**nupG, Nucleoside permease NupG in Escherichia coli**

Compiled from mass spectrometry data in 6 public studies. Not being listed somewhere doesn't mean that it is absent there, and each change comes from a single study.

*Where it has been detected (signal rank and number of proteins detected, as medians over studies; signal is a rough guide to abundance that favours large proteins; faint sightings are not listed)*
  cultured cells: rank 1400 of 2200 (5 studies, 800 to 1400)

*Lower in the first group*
  Escherichia coli BW25113 cultures; ssrA deletion vs wild type, mid-log in LB: 1.5-fold (n=3)
  Escherichia coli BW25113 cultures carrying the pMW118 vector; CP4-57 prophage deletion vs wild type, both with pMW118 vector: 1.5-fold (n=3)
  Escherichia coli BW25113 cultures carrying the pMW118 vector; ssrA deletion vs wild type, both with pMW118 vector: 1.7-fold (n=3)
  Escherichia coli MG1655 cultures; CP4-57 prophage deletion vs wild type, mid-log in LB: 1.6-fold (n=3)
  Escherichia coli MG1655 cultures; ssrA deletion vs wild type, mid-log in LB: 1.8-fold (n=3)